**PDE327 FAD/NAD(P)-binding oxidoreductase family protein, Arabidopsis thaliana**

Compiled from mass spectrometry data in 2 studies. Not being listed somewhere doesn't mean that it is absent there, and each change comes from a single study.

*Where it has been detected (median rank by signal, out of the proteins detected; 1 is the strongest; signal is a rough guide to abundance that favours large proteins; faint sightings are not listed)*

- shoot: no. 2400 of 3700 (1 study)

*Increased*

- seeds of Arabidopsis thaliana accession Col-0 | imbibed (48 h) vs after-ripened seeds, monosomal fraction | 4.4x (n=3)

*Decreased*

- seeds of Arabidopsis thaliana accession Cvi-0 vs seeds of Arabidopsis thaliana accession Col-0 | Cvi-0 vs Col-0, imbibed seeds, monosomal fraction | 5.2x (n=3)
- seeds of Arabidopsis thaliana accession Cvi-0 vs seeds of Arabidopsis thaliana accession Col-0 | Cvi-0 vs Col-0, imbibed seeds, polysomal fraction | 2.2x (n=3)